# Xenopus laevis cltc.L Clathrin heavy chain [A0A8J1M5G2]

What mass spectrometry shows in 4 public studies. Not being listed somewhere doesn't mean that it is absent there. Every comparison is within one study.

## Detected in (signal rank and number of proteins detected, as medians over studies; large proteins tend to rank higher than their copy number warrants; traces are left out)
animal cap blastomeres; #170 of 740 (1 study)
D11 blastomere; #280 of 430 (1 study)
oocytes; #1900 of 5100 (1 study)

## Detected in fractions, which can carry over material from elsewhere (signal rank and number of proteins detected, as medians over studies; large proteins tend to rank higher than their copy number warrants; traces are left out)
D11 blastomere, aspirated subcellular portion; #250 of 1200 (1 study)
egg extract, sucrose gradient fraction; #350 of 2000 (1 study)